Schizosaccharomyces pombe gtr2 – GTP-binding protein gtr2

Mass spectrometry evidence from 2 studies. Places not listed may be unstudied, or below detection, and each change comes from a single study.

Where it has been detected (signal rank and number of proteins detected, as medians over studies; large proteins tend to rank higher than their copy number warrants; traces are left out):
* cultured cells: rank 1800 of 3600 (1 study)

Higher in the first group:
* phosphate-free medium for 8 h vs before starvation [Schizosaccharomyces pombe whole-cell lysates]: 1.5×
* phosphate-free medium for 12 h vs before starvation [Schizosaccharomyces pombe whole-cell lysates]: 1.8×
* phosphate-free medium for 24 h vs before starvation [Schizosaccharomyces pombe whole-cell lysates]: 2.8×